== GGCX, Gamma-glutamyl carboxylase in Chlorocebus sabaeus [A0A0D9RUG4] ==

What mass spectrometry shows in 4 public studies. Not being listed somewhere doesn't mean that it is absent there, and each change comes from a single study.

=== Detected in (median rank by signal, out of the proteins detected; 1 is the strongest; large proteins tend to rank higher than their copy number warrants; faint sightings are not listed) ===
- COS-7 cells: rank 2200 of 7900 (1 study)
- Vero E6 cells (Chlorocebus sabaeus with Severe acute respiratory syndrome coronavirus 2): rank 2100 of 5300 (2 studies)
- Vero E6 cells: rank 2100 of 5100 (2 studies, 1600 to 2600)